SH3 domain containing GRB2 like 3, endophilin A3 (SH3GL3) in Bos taurus [F1MX23]

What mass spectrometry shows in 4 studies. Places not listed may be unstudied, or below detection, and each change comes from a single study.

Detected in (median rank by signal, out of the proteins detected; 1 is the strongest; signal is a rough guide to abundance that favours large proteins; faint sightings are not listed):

arcuate nucleus: no. 910 of 4300 (1 study)
testis: no. 1900 of 4400 (1 study)
sperm: no. 1500 of 2500 (1 study)
granulosa cells: no. 2700 of 4100 (1 study)